Dmel\CG31548 – Ketoreductase domain-containing protein, Drosophila melanogaster

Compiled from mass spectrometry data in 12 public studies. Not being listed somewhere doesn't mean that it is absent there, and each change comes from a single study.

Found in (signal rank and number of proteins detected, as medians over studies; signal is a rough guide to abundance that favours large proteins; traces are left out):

head | rank 680 of 5100 (2 studies, 590 to 770)
whole body | rank 830 of 4300 (2 studies, 820 to 840)
embryo | rank 580 of 1600 (1 study)
larva | rank 1100 of 5100 (2 studies, 620 to 1500)
prepupa | rank 1400 of 6900 (1 study)
testis | rank 1600 of 5700 (1 study)
flight muscle | rank 1000 of 2200 (1 study)
S2 cells | rank 860 of 1400 (1 study)
S2 cells (Drosophila melanogaster with Cricket paralysis virus) | rank 890 of 1400 (1 study)
midgut | rank 1200 of 2400 (1 study)

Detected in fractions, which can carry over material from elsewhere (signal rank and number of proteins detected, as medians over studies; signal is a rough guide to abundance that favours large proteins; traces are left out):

L2-4 cells, membranes | rank 660 of 3900 (1 study)
L2-4 cells, soluble nuclear extract | rank 840 of 3800 (1 study)

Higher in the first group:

dissected guts of adult male Drosophila melanogaster | P. entomophila infection (6 h) vs uninfected | 2x (n=5)
dissected guts of adult male Drosophila melanogaster | P. entomophila infection (16 h) vs uninfected | 2.4x (n=5)
dissected guts of adult female Drosophila melanogaster | P. entomophila infection (16 h) vs uninfected | 2.5x (n=5)